Macaca mulatta CPN2 – Carboxypeptidase N subunit 2

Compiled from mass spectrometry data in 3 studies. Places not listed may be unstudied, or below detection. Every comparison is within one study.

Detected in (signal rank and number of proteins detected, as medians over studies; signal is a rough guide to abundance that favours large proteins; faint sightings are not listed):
- cerebrospinal fluid [#340 of 750 (1 study)]
- femoral vein [#1800 of 3300 (1 study)]
- femoral artery [#2200 of 3500 (1 study)]
- aortic arch [#3200 of 4800 (1 study)]
- lung [#3700 of 6200 (1 study)]

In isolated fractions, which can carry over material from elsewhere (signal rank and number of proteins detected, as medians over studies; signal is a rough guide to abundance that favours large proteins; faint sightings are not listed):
- amniotic fluid, depleted of abundant proteins [#350 of 1300 (1 study)]